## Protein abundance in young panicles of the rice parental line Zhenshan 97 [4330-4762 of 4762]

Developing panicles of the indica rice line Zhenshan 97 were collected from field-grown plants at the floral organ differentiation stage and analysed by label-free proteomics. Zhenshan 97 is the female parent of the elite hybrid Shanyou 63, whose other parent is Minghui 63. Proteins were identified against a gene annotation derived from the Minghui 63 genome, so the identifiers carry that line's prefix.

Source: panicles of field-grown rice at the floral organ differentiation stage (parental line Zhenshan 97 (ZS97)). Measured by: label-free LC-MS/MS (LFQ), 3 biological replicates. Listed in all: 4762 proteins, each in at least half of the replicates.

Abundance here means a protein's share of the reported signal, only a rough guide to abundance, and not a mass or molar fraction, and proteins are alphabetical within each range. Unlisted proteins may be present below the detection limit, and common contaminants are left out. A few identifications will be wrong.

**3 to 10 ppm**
gene or accession	name
OsMH_01T0025100.1	protein ABCI7, chloroplastic
OsMH_01T0052200.3	protein Hook homolog 3 isoform X2
OsMH_01T0071900.1	serine/threonine protein phosphatase 2A 57 kDa regulatory subunit B iota isoform
OsMH_01T0076200.1	probable choline kinase 1
OsMH_01T0077000.2	polynucleotide 5-hydroxyl-kinase NOL9
OsMH_01T0088000.2	serine/threonine-protein kinase VRK1
OsMH_01T0099800.1	cytochrome P450 710A1
OsMH_01T0117200.2	rac-like GTP-binding protein 1
OsMH_01T0143800.3	zinc finger CCCH domain-containing protein 4
OsMH_01T0168900.1	cell division cycle protein 123 homolog
OsMH_01T0186100.3	pentatricopeptide repeat-containing protein At4g01990, mitochondrial
OsMH_01T0187400.3	homeobox protein knotted-1-like 1
OsMH_01T0248800.1	respiratory burst oxidase homolog protein B
OsMH_01T0280600.1	dual specificity protein phosphatase 1B
OsMH_01T0295200.4	uncharacterized PKHD-type hydroxylase At1g22950
OsMH_01T0307100.1	protein FLUORESCENT IN BLUE LIGHT, chloroplastic isoform X1
OsMH_01T0309300.1	probable protein phosphatase 2C 3
OsMH_01T0376900.1	beta-galactosidase 2
OsMH_01T0415100.2	ATP-dependent zinc metalloprotease FTSH 9, chloroplastic/mitochondrial
OsMH_01T0415200.1	probable polygalacturonase
OsMH_01T0424400.2	mitogen-activated protein kinase 10 isoform X2
OsMH_01T0453900.1	aspartic proteinase oryzasin-1-like
OsMH_01T0474000.1	methionyl-tRNA formyltransferase
OsMH_01T0496400.1	LOW QUALITY PROTEIN: violaxanthin de-epoxidase, chloroplastic, partial
OsMH_01T0511800.3	NADPH-dependent diflavin oxidoreductase 1 isoform X1
OsMH_01T0517500.1	lysM domain receptor-like kinase 3
OsMH_01T0520500.8	golgin-84
OsMH_01T0522900.1	dynamin-related protein 5A
OsMH_01T0527200.1	3-hydroxyisobutyryl-CoA hydrolase-like protein 5
OsMH_01T0527700.2	GTP-binding protein TypA/BipA homolog
OsMH_01T0527900.1	transcription factor VOZ1
OsMH_01T0538700.2	glutamate 5-kinase
OsMH_01T0538800.8	putative pre-16S rRNA nuclease isoform X1
OsMH_01T0543400.1	beta-glucosidase BoGH3B isoform X2
OsMH_01T0545800.1	MATH domain-containing protein At5g43560 isoform X1
OsMH_01T0571400.1	somatic embryogenesis receptor kinase 1
OsMH_01T0594100.1	carboxy-terminal domain RNA polymerase II polypeptide A small phosphatase 1
OsMH_01T0602200.2	scarecrow-like protein 9 isoform X2
OsMH_01T0622600.1	
OsMH_01T0629200.1	ubiquitin-like domain-containing CTD phosphatase
OsMH_01T0631000.1	mitotic spindle checkpoint protein MAD1
OsMH_01T0640800.1	MLO-like protein 1
OsMH_01T0643900.1	pectin acetylesterase 5 isoform X2
OsMH_01T0650900.5	GDP-L-galactose phosphorylase 2
OsMH_01T0669200.1	squamosa promoter-binding-like protein 2
OsMH_01T0679700.4	homeobox protein LUMINIDEPENDENS
OsMH_01T0681000.2	probable potassium transporter 2
OsMH_01T0698000.1	DNA mismatch repair protein MLH1 isoform X1
OsMH_01T0705100.1	coiled-coil domain-containing protein R3HCC1L
OsMH_01T0707400.1	proteinaceous RNase P 2
OsMH_01T0712500.4	pectin acetylesterase 5
OsMH_02T0005900.2	zinc finger with UFM1-specific peptidase domain protein
OsMH_02T0008900.1	lysine-specific demethylase JMJ25
OsMH_02T0015500.1	protein trichome birefringence-like 12
OsMH_02T0016600.5	metallocarboxypeptidase A-like protein ARB_03789 isoform X2
OsMH_02T0016900.6	pentatricopeptide repeat-containing protein At2g17670
OsMH_02T0035700.1	squamosa promoter-binding-like protein 3 isoform X1
OsMH_02T0076200.1	cinnamoyl-CoA reductase 2
OsMH_02T0079500.4	probable sucrose-phosphate synthase 2 isoform X1
OsMH_02T0084500.1	lycopene beta cyclase, chloroplastic
OsMH_02T0086400.2	glucomannan 4-beta-mannosyltransferase 1
OsMH_02T0087100.1	
OsMH_02T0089800.1	probable copper-transporting ATPase HMA5
OsMH_02T0094600.1	calcium-binding mitochondrial carrier protein SCaMC-3
OsMH_02T0140700.1	GDSL esterase/lipase At5g45910
OsMH_02T0156100.1	uridine kinase-like protein 3
OsMH_02T0164700.1	probable LRR receptor-like serine/threonine-protein kinase At5g10290
OsMH_02T0174900.2	CLP protease regulatory subunit CLPX1, mitochondrial
OsMH_02T0203000.1	fatty-acid-binding protein 3, chloroplastic
OsMH_02T0224300.8	SNAP25 homologous protein SNAP33 isoform X2
OsMH_02T0269700.2	aspartic proteinase-like protein 2
OsMH_02T0291200.1	galacturonosyltransferase 8
OsMH_02T0308700.1	serine/threonine-protein kinase PBS1
OsMH_02T0347100.2	protein disulfide isomerase-like 1-3
OsMH_02T0350100.1	putative 12-oxophytodienoate reductase 8 isoform X8
OsMH_02T0368000.1	GPI ethanolamine phosphate transferase 1
OsMH_02T0377500.2	DNA mismatch repair protein PMS1 isoform X1
OsMH_02T0378600.1	serine/threonine-protein kinase HT1
OsMH_02T0387000.1	UBP1-associated protein 2B
OsMH_02T0387800.1	transcription factor bHLH128 isoform X1
OsMH_02T0404700.1	E3 ubiquitin-protein ligase PRT1
OsMH_02T0405100.1	formin-like protein 20
OsMH_02T0405400.1	casein kinase I
OsMH_02T0413900.7	ADP-ribosylation factor GTPase-activating protein AGD2
OsMH_02T0416300.1	proteasome subunit alpha type-2
OsMH_02T0417300.1	F-box/LRR-repeat protein 2
OsMH_02T0418600.1	alcohol dehydrogenase-like 6
OsMH_02T0420900.1	membrane steroid-binding protein 2
OsMH_02T0422800.1	vesicle-associated protein 1-2
OsMH_02T0427500.1	cytochrome b5
OsMH_02T0433800.2	anaphase-promoting complex subunit 8
OsMH_02T0448300.2	homeobox-leucine zipper protein ROC5
OsMH_02T0467700.1	oligopeptide transporter 4
OsMH_02T0469500.2	secretory carrier-associated membrane protein 5
OsMH_02T0493800.4	chromatin structure-remodeling complex protein BSH isoform X2
OsMH_02T0522500.1	lysine-specific histone demethylase 1 homolog 1
OsMH_02T0523600.1	protein EXORDIUM
OsMH_02T0541700.1	transmembrane protein 192 isoform X3
OsMH_02T0549800.1	pathogenesis-related protein PR-1
OsMH_02T0557000.1	serine carboxypeptidase 24 isoform X1
OsMH_02T0557800.1	transcription factor bHLH66-like
OsMH_02T0560100.1	glutathione S-transferase T3-like
OsMH_02T0567700.3	long chain base biosynthesis protein 1b
OsMH_02T0579400.2	ubiquitin carboxyl-terminal hydrolase isozyme L5 isoform X1
OsMH_02T0589300.4	peroxidase 64 isoform X2
OsMH_02T0590700.3	VIN3-like protein 2
OsMH_03T0008500.1	THO complex subunit 1
OsMH_03T0011700.5	serine/threonine-protein kinase fray1 isoform X2
OsMH_03T0012700.1	pyridoxine/pyridoxamine 5-phosphate oxidase 2
OsMH_03T0021400.1	probable serine/threonine-protein kinase At1g01540
OsMH_03T0022000.1	C-terminal binding protein AN
OsMH_03T0025000.1	glyceraldehyde-3-phosphate dehydrogenase B, chloroplastic
OsMH_03T0032500.2	splicing factor U2af large subunit B-like isoform X1
OsMH_03T0038900.1	beta-glucuronosyltransferase GlcAT14A-like
OsMH_03T0042100.1	methyltransferase-like protein 1
OsMH_03T0071800.1	origin of replication complex subunit 2
OsMH_03T0077200.1	probable mitochondrial adenine nucleotide transporter BTL3
OsMH_03T0079600.1	ubiquitin carboxyl-terminal hydrolase 26
OsMH_03T0087000.1	UPF0496 protein 1
OsMH_03T0088700.1	
OsMH_03T0089400.1	adenylyl-sulfate kinase 3
OsMH_03T0092100.2	activating signal cointegrator 1 complex subunit 2
OsMH_03T0093500.4	FAD-linked sulfhydryl oxidase ERV1 isoform X1
OsMH_03T0107200.2	peroxygenase-like
OsMH_03T0110900.2	coatomer subunit gamma-1
OsMH_03T0123700.1	protein misato homolog 1
OsMH_03T0128000.1	glucan endo-1,3-beta-glucosidase 10
OsMH_03T0128500.2	filament-like plant protein 4
OsMH_03T0135500.1	V-type proton ATPase subunit a3
OsMH_03T0148900.1	OTU domain-containing protein At3g57810
OsMH_03T0171900.1	phosphoinositide phosphatase SAC8 isoform X1
OsMH_03T0189700.2	30S ribosomal protein S1, chloroplastic
OsMH_03T0201600.1	protein PHR1-LIKE 1
OsMH_03T0229900.7	rho GTPase-activating protein 7 isoform X2
OsMH_03T0249200.2	nuclear control of ATPase protein 2
OsMH_03T0394100.3	ultraviolet-B receptor UVR8
OsMH_03T0433100.6	protein ALWAYS EARLY 2 isoform X3
OsMH_03T0448700.1	inactive protein RESTRICTED TEV MOVEMENT 2
OsMH_03T0478900.5	tetratricopeptide repeat protein 38
OsMH_03T0481000.4	protein UPSTREAM OF FLC isoform X2
OsMH_03T0492800.2	dual specificity tyrosine-phosphorylation-regulated kinase mbk-1 isoform X2
OsMH_03T0493100.1	oxysterol-binding protein-related protein 1C isoform X1
OsMH_03T0495000.1	DELLA protein SLR1
OsMH_03T0498400.1	probable serine/threonine protein kinase IREH1
OsMH_03T0512900.1	growth-regulating factor 6
OsMH_03T0518100.1	glucose-1-phosphate adenylyltransferase large subunit
OsMH_03T0541400.1	peamaclein
OsMH_03T0545200.1	CCG-binding protein 1, partial
OsMH_03T0563400.2	fasciclin-like arabinogalactan protein 16
OsMH_03T0565100.2	probable glutamate carboxypeptidase 2 isoform X1
OsMH_03T0566200.2	25.3 kDa vesicle transport protein isoform X2
OsMH_03T0572200.1	transcription factor UNE12
OsMH_03T0586700.1	KH domain-containing protein SPIN1
OsMH_03T0595200.1	dolichol-phosphate mannosyltransferase subunit 1
OsMH_03T0598800.2	bifunctional epoxide hydrolase 2
OsMH_03T0612400.2	probable acyl-activating enzyme 16, chloroplastic
OsMH_03T0618700.1	derlin-2
OsMH_03T0620500.2	exosome complex exonuclease RRP46 homolog
OsMH_04T0032800.3	protein AAR2 homolog isoform X2
OsMH_04T0106800.1	F-box/LRR-repeat protein At3g26922
OsMH_04T0121500.2	glycerol-3-phosphate dehydrogenase SDP6, mitochondrial
OsMH_04T0141500.1	heavy metal-associated isoprenylated plant protein 26
OsMH_04T0221100.1	protein MICRORCHIDIA 7
OsMH_04T0254800.1	dCTP pyrophosphatase 1
OsMH_04T0314900.1	translation initiation factor IF-2
OsMH_04T0330100.1	ATP-dependent DNA helicase Q-like 4A isoform X1
OsMH_04T0330300.1	threonylcarbamoyladenosine tRNA methylthiotransferase
OsMH_04T0338500.1	trihelix transcription factor ASIL2
OsMH_04T0348800.1	gamma-glutamyltranspeptidase 1
OsMH_04T0369200.2	programmed cell death protein 4 isoform X2
OsMH_04T0377200.1	probable calcium-binding protein CML22
OsMH_04T0383100.1	peroxidase 18
OsMH_04T0390700.4	diphthine methyltransferase homolog
OsMH_04T0404900.1	probable sphingolipid transporter spinster homolog 2
OsMH_04T0409200.2	syntaxin-81
OsMH_04T0419200.1	SH3 domain-containing protein 2
OsMH_04T0450200.1	uncharacterized metal-dependent hydrolase BUsg_343 isoform X1
OsMH_04T0480800.1	ethylene-responsive transcription factor 11
OsMH_04T0507600.3	binding partner of ACD11 1 isoform X1
OsMH_04T0509200.1	cullin-3B
OsMH_04T0510500.1	NEDD8 ultimate buster 1
OsMH_04T0514500.1	ethylene-responsive transcription factor ERF008
OsMH_04T0528100.1	auxin response factor 11-like
OsMH_04T0534200.1	probable adenylate kinase 6, chloroplastic
OsMH_04T0537700.1	probable acyl-activating enzyme 6
OsMH_04T0546400.3	probable LRR receptor-like serine/threonine-protein kinase At1g63430
OsMH_05T0016100.1	putative WUSCHEL-related homeobox 2
OsMH_05T0025400.1	zinc finger CCCH domain-containing protein 33
OsMH_05T0035100.9	phosphoglycerate mutase-like protein AT74H
OsMH_05T0042400.2	double-stranded RNA-binding protein 2
OsMH_05T0042500.1	transport inhibitor response 1-like protein Os05g0150500
OsMH_05T0046500.1	gamma-tubulin complex component 4
OsMH_05T0054100.1	6-phosphofructo-2-kinase/fructose-2,6-bisphosphatase isoform X2
OsMH_05T0058100.2	transmembrane 9 superfamily member 12
OsMH_05T0059600.1	LRR receptor-like serine/threonine-protein kinase GSO1
OsMH_05T0080300.1	pseudouridine kinase isoform X1
OsMH_05T0088200.1	zinc finger CCCH domain-containing protein 35
OsMH_05T0186000.1	crooked neck-like protein 1 isoform X1
OsMH_05T0291800.1	putative NAD kinase 3
OsMH_05T0294200.4	RNA polymerase II C-terminal domain phosphatase-like 4 isoform X1
OsMH_05T0295600.1	E3 ubiquitin-protein ligase KEG-like
OsMH_05T0296700.6	protein PALE CRESS, chloroplastic
OsMH_05T0309000.1	gibberellin receptor GID1
OsMH_05T0344100.4	beta-glucosidase BoGH3B
OsMH_05T0353900.5	kinesin-like protein KIF22 isoform X2
OsMH_05T0377500.1	probable prolyl 4-hydroxylase 4
OsMH_05T0377900.7	ABSCISIC ACID-INSENSITIVE 5-like protein 2 isoform X1
OsMH_05T0398300.4	serine/threonine-protein kinase tricorner-like
OsMH_05T0399700.2	transcription factor TCP13
OsMH_05T0404000.2	alpha,alpha-trehalose-phosphate synthase
OsMH_05T0422100.2	beta-galactosidase 8 isoform X1
OsMH_05T0422500.1	glycosyltransferase family protein 64 protein C5
OsMH_05T0441600.1	protein DEHYDRATION-INDUCED 19 isoform X1
OsMH_05T0442200.7	auxin response factor 15
OsMH_05T0442300.1	E3 SUMO-protein ligase MMS21
OsMH_05T0455600.1	probable DNA-3-methyladenine glycosylase 2
OsMH_05T0458200.3	protein REDUCED WALL ACETYLATION 3
OsMH_05T0460600.4	peroxisomal biogenesis factor 6
OsMH_06T0002100.1	U-box domain-containing protein 12 isoform X1
OsMH_06T0031800.1	transcription factor GTE1
OsMH_06T0054200.1	methyltransferase-like protein 5 isoform X2
OsMH_06T0059800.1	DNA-directed RNA polymerase I subunit rpa43 isoform X1
OsMH_06T0068900.1	putative glycerol-3-phosphate transporter 5
OsMH_06T0084700.1	pentatricopeptide repeat-containing protein At3g18110, chloroplastic isoform X1
OsMH_06T0103500.1	protein EXORDIUM-like 2
OsMH_06T0185500.1	very-long-chain 3-oxoacyl-CoA reductase 1-like
OsMH_06T0186700.5	proteasome activator subunit 4 isoform X1
OsMH_06T0190800.1	probable carboxylesterase 18
OsMH_06T0192500.2	pentatricopeptide repeat-containing protein At4g38150
OsMH_06T0217000.2	probable indole-3-acetic acid-amido synthetase GH3.7 isoform X1
OsMH_06T0231700.1	protein BOLA4, chloroplastic/mitochondrial
OsMH_06T0330500.4	shaggy-related protein kinase eta
OsMH_06T0330900.1	flavin-dependent oxidoreductase FOX2
OsMH_06T0353800.1	transcriptional elongation regulator MINIYO
OsMH_06T0384100.2	glucan endo-1,3-beta-glucosidase 14
OsMH_06T0393000.2	ribose-phosphate pyrophosphokinase 2, chloroplastic isoform X1
OsMH_06T0406500.2	putative B3 domain-containing protein Os06g0632500 isoform X1
OsMH_06T0414300.1	ELKS/Rab6-interacting/CAST family member 1
OsMH_06T0415900.1	protein S-acyltransferase 24 isoform X1
OsMH_06T0428600.1	squamosa promoter-binding-like protein 10
OsMH_06T0452300.3	external alternative NAD(P)H-ubiquinone oxidoreductase B1, mitochondrial
OsMH_06T0478800.1	polygalacturonate 4-alpha-galacturonosyltransferase
OsMH_07T0009200.1	nucleolar GTP-binding protein 1
OsMH_07T0010900.1	probable inactive purple acid phosphatase 2
OsMH_07T0021200.1	plastid division protein PDV2
OsMH_07T0045500.3	
OsMH_07T0055600.1	probable carboxylesterase 15
OsMH_07T0077400.5	ATP-dependent DNA helicase 2 subunit KU70 isoform X2
OsMH_07T0095900.1	rRNA biogenesis protein RRP5
OsMH_07T0097700.6	transcription initiation factor TFIID subunit 5 isoform X1
OsMH_07T0120500.1	uncharacterized aarF domain-containing protein kinase At5g05200, chloroplastic
OsMH_07T0209800.1	pentatricopeptide repeat-containing protein At1g63330
OsMH_07T0317800.3	serine/threonine-protein phosphatase 7 long form homolog
OsMH_07T0318500.1	mitotic checkpoint serine/threonine-protein kinase BUB1
OsMH_07T0318700.1	dof zinc finger protein DOF5.4
OsMH_07T0323900.1	tRNA wybutosine-synthesizing protein 2/3/4
OsMH_07T0362500.1	actin cytoskeleton-regulatory complex protein PAN1
OsMH_07T0362600.1	uncharacterized GPI-anchored protein At4g28100
OsMH_07T0371200.1	probable protein phosphatase 2C 64
OsMH_07T0377900.1	40S ribosomal protein S13-2-like
OsMH_07T0387700.1	putative yippee-like protein Os10g0369500
OsMH_07T0389000.2	probable amino-acid acetyltransferase NAGS2, chloroplastic
OsMH_07T0390700.1	BTB/POZ domain-containing protein At3g49900
OsMH_07T0413700.1	exportin-T
OsMH_07T0422900.1	calmodulin-binding transcription activator 1 isoform X2
OsMH_07T0443900.1	
OsMH_07T0445100.2	DEAD-box ATP-dependent RNA helicase 57
OsMH_07T0464600.5	tyrosine--tRNA ligase 1, cytoplasmic isoform X3
OsMH_07T0482200.3	telomeric repeat-binding factor 2-like
OsMH_08T0006500.1	protein Rf1, mitochondrial-like
OsMH_08T0041900.4	inositol 2-dehydrogenase 2 isoform X3
OsMH_08T0049500.1	protein NRT1/ PTR FAMILY 6.3
OsMH_08T0070400.1	helicase-like transcription factor CHR28
OsMH_08T0089000.1	acyl-[acyl-carrier-protein] desaturase 7, chloroplastic
OsMH_08T0292800.1	DIBOA-glucoside dioxygenase BX6
OsMH_08T0320700.1	
OsMH_08T0339900.2	DCN1-like protein 4 isoform X2
OsMH_08T0342000.1	omega-6 fatty acid desaturase, chloroplastic
OsMH_08T0353700.2	AT-rich interactive domain-containing protein 4
OsMH_08T0372700.1	alpha-amylase isozyme 3D
OsMH_08T0385900.1	UDP-glycosyltransferase 89B1-like
OsMH_08T0393300.1	WPP domain-interacting protein 3 isoform X1
OsMH_08T0418200.1	UDP-glucuronate 4-epimerase 6
OsMH_08T0422800.2	nucleotide pyrophosphatase/phosphodiesterase
OsMH_09T0009100.4	protein unc-50 homolog
OsMH_09T0025600.1	calmodulin-binding receptor-like cytoplasmic kinase 3
OsMH_09T0039800.2	histone-lysine N-methyltransferase ATX2
OsMH_09T0075800.3	SEC14 cytosolic factor
OsMH_09T0087600.1	sufE-like protein 1, chloroplastic/mitochondrial
OsMH_09T0125800.1	peptidyl-prolyl cis-trans isomerase FKBP53
OsMH_09T0217700.2	probable alpha,alpha-trehalose-phosphate synthase
OsMH_09T0217800.2	potassium transporter 23
OsMH_09T0270500.1	exocyst complex component EXO70A1
OsMH_09T0287500.1	heat stress transcription factor B-4c
OsMH_09T0287700.1	NF-kappa-B-activating protein
OsMH_09T0301100.2	protein SCAI homolog
OsMH_09T0310500.1	probable caffeoyl-CoA O-methyltransferase At4g26220
OsMH_09T0337600.1	protein farnesyltransferase/geranylgeranyltransferase type-1 subunit alpha
OsMH_09T0338000.1	ATPase family AAA domain-containing protein At1g05910
OsMH_09T0352200.1	probable receptor-like protein kinase At5g47070
OsMH_09T0370300.1	nudix hydrolase 23, chloroplastic
OsMH_10T0039000.1	queuine tRNA-ribosyltransferase subunit QTRTD1
OsMH_10T0043400.1	thaumatin-like protein 1
OsMH_10T0080500.2	maspardin isoform X1
OsMH_10T0080900.2	GPI ethanolamine phosphate transferase 3
OsMH_10T0154500.1	probable chromo domain-containing protein LHP1
OsMH_10T0185000.1	probable apyrase 7
OsMH_10T0195900.7	restin homolog
OsMH_10T0232500.1	origin of replication complex subunit 3
OsMH_10T0248200.2	heat stress transcription factor A-2c
OsMH_10T0248400.1	1,2-dihydroxy-3-keto-5-methylthiopentene dioxygenase 4
OsMH_10T0274100.1	KRR1 small subunit processome component homolog
OsMH_10T0288700.1	protein NRT1/ PTR FAMILY 5.2
OsMH_10T0293300.1	long-chain-alcohol oxidase FAO1-like
OsMH_10T0310900.4	ABC transporter G family member 11
OsMH_10T0314600.2	probable prolyl 4-hydroxylase 3
OsMH_10T0325100.5	zinc finger CCCH domain-containing protein 19 isoform X2
OsMH_10T0333800.6	UPF0676 protein C1494.01
OsMH_10T0334200.1	arogenate dehydratase/prephenate dehydratase 6, chloroplastic
OsMH_10T0335100.1	subtilisin-like protease SBT1.2
OsMH_10T0383200.1	ATP-dependent Clp protease proteolytic subunit 4, chloroplastic
OsMH_10T0384000.1	protein G1-like5
OsMH_11T0005100.1	SAM50-like protein SPAC17C9.06
OsMH_11T0022400.1	protein SCARECROW 1
OsMH_11T0031300.3	glutamine--fructose-6-phosphate aminotransferase [isomerizing] 2 isoform X1
OsMH_11T0035400.1	probable calcium-transporting ATPase 5, plasma membrane-type isoform X1
OsMH_11T0162200.1	gem-associated protein 2-like
OsMH_11T0177600.1	probable O-methyltransferase 2
OsMH_11T0185500.5	urease isoform X1
OsMH_11T0209700.2	serine carboxypeptidase-like 7
OsMH_11T0252400.4	ubiquitin carboxyl-terminal hydrolase 5
OsMH_11T0333200.2	cell division cycle-associated protein 7
OsMH_12T0012800.4	unknown protein 1
OsMH_12T0025000.1	alpha-L-arabinofuranosidase 1
OsMH_12T0041200.1	DEAD-box ATP-dependent RNA helicase 52B-like
OsMH_12T0051200.3	transcription factor E2FA
OsMH_12T0054100.1	transcription factor VIP1
OsMH_12T0057700.1	probable mediator of RNA polymerase II transcription subunit 26c
OsMH_12T0059200.2	RNA polymerase II subunit A C-terminal domain phosphatase SSU72
OsMH_12T0065800.2	aspartic proteinase Asp1-like
OsMH_12T0094200.4	protein ENHANCED DOWNY MILDEW 2 isoform X1
OsMH_12T0108200.4	ribulose-1,5 bisphosphate carboxylase/oxygenase large subunit N-methyltransferase, chloroplastic[Oryza sativa Japonica Group]
OsMH_12T0152700.1	cysteine desulfurase 1, chloroplastic
OsMH_12T0262500.1	probable WRKY transcription factor 3
OsMH_12T0308500.1	rhodanese-like domain-containing protein 6 isoform X2
OsMH_12T0361800.1	anaphase-promoting complex subunit 5 isoform X1

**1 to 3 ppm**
id	protein
OsMH_01T0008900.2	proline-rich receptor-like protein kinase PERK8
OsMH_01T0334000.1	
OsMH_01T0355700.1	peptide deformylase 1A, chloroplastic
OsMH_01T0391800.2	
OsMH_01T0458000.1	WUSCHEL-related homeobox 7
OsMH_01T0530400.2	la-related protein 6A
OsMH_01T0543500.1	histone-lysine N-methyltransferase SUVR3
OsMH_01T0547700.1	ultraviolet-B receptor UVR8 isoform X1
OsMH_01T0576300.1	ABSCISIC ACID-INSENSITIVE 5-like protein 2
OsMH_01T0604700.1	probable protein phosphatase 2C 9
OsMH_01T0623000.1	protein YIPF6 homolog
OsMH_01T0689300.1	probable calcium-binding protein CML10
OsMH_01T0704900.3	uridylate kinase
OsMH_01T0712300.3	
OsMH_02T0016500.1	probable acyl-activating enzyme 1, peroxisomal
OsMH_02T0018200.2	methyltransferase-like protein 16
OsMH_02T0028400.1	titin homolog
OsMH_02T0034900.3	
OsMH_02T0093400.3	phosphatidylinositol/phosphatidylcholine transfer protein SFH2 isoform X1
OsMH_02T0107400.1	atrophin-1 isoform X1
OsMH_02T0290500.2	DNA repair protein RAD50 isoform X1
OsMH_02T0341300.1	U-box domain-containing protein 25
OsMH_02T0545100.1	RRP12-like protein
OsMH_02T0566700.1	PAP-specific phosphatase HAL2-like isoform X1
OsMH_02T0572300.3	phospholipid--sterol O-acyltransferase
OsMH_03T0001900.1	expansin-B7
OsMH_03T0022800.11	CBL-interacting protein kinase 9
OsMH_03T0044800.1	lysine-specific demethylase SE14 isoform X1
OsMH_03T0100100.1	DExH-box ATP-dependent RNA helicase DExH14
OsMH_03T0119400.2	anaphase-promoting complex subunit 6
OsMH_03T0163600.1	ABC transporter B family member 20
OsMH_03T0166800.1	elongator complex protein 6
OsMH_03T0201700.3	probable galacturonosyltransferase 7
OsMH_03T0212700.1	putative ubiquitin-like-specific protease 1B
OsMH_03T0236700.1	pentatricopeptide repeat-containing protein At5g18950
OsMH_03T0353900.1	purple acid phosphatase 18
OsMH_03T0377100.1	DNA-binding protein SMUBP-2 isoform X1
OsMH_03T0416400.1	naringenin,2-oxoglutarate 3-dioxygenase
OsMH_03T0478100.1	plasma membrane ATPase 1 isoform X2
OsMH_03T0489100.1	ethylene-insensitive protein 2 isoform X3
OsMH_03T0491700.1	mitogen-activated protein kinase kinase kinase 1
OsMH_03T0495200.1	phospholipase A2 homolog 3
OsMH_03T0505000.4	phytochrome A
OsMH_03T0582400.1	RNA-binding protein 8A
OsMH_04T0191800.1	probable WRKY transcription factor 17
OsMH_04T0220100.1	ribosomal protein S3 (chloroplast)
OsMH_04T0360100.1	probably inactive leucine-rich repeat receptor-like protein kinase At5g06940
OsMH_04T0442400.1	protein IQ-DOMAIN 1
OsMH_05T0058300.2	protein NETWORKED 4A
OsMH_05T0316800.1	protease Do-like 10, mitochondrial isoform X1
OsMH_05T0402700.1	probable alpha,alpha-trehalose-phosphate synthase
OsMH_06T0075000.1	AUGMIN subunit 3
OsMH_06T0075800.1	UDP-glycosyltransferase 73B4
OsMH_06T0117300.1	protease Do-like 9
OsMH_06T0133600.1	probable peroxygenase 4
OsMH_06T0335700.1	protein HEADING DATE 3A-like isoform X2
OsMH_06T0378600.1	26S protease regulatory subunit 8 homolog A
OsMH_06T0433400.1	tRNA pseudouridine synthase A
OsMH_06T0489100.1	probable galacturonosyltransferase 3 isoform X2
OsMH_07T0054800.1	serine/threonine-protein kinase RIO1
OsMH_07T0096300.4	splicing factor 3B subunit 3 isoform X1
OsMH_07T0098100.1	probable Xaa-Pro aminopeptidase P isoform X1
OsMH_07T0242900.4	protein CHROMATIN REMODELING 35 isoform X1
OsMH_07T0243800.4	histone-lysine N-methyltransferase family member SUVH2
OsMH_07T0335600.3	protein ACCELERATED CELL DEATH 6 isoform X1
OsMH_07T0450300.1	thioredoxin reductase NTRC
OsMH_08T0016500.2	protein STICHEL-like 2
OsMH_08T0339800.3	protein ENHANCED DISEASE RESISTANCE 2-like
OsMH_08T0341900.1	NADP-dependent glyceraldehyde-3-phosphate dehydrogenase
OsMH_09T0070100.3	E3 ubiquitin-protein ligase UPL1 isoform X3
OsMH_09T0211000.1	L-ascorbate oxidase
OsMH_09T0351500.1	pantothenate kinase 2
OsMH_10T0018800.2	formin-like protein 3 isoform X1
OsMH_10T0177100.3	cellulose synthase-like protein H1
OsMH_10T0242500.1	protein enabled homolog
OsMH_10T0261600.1	UPF0434 protein RPE_0408
OsMH_10T0293200.1	long-chain-alcohol oxidase FAO1
OsMH_10T0359500.1	protein NRT1/ PTR FAMILY 6.3
OsMH_10T0360600.2	expansin-B3
OsMH_11T0041800.1	DDT domain-containing protein PTM
OsMH_11T0058800.1	CBS domain-containing protein CBSCBSPB3
OsMH_11T0389800.1	
OsMH_12T0050100.1	TLD domain-containing protein 1 isoform X2
OsMH_12T0300000.1	major pollen allergen Bet v 1-D/H
OsMH_12T0314700.1	cleavage stimulation factor subunit 77 isoform X2
OsMH_12T0318800.1	probable inactive purple acid phosphatase 1 isoform X2
OsMH_12T0344500.1	gamma-tubulin complex component 5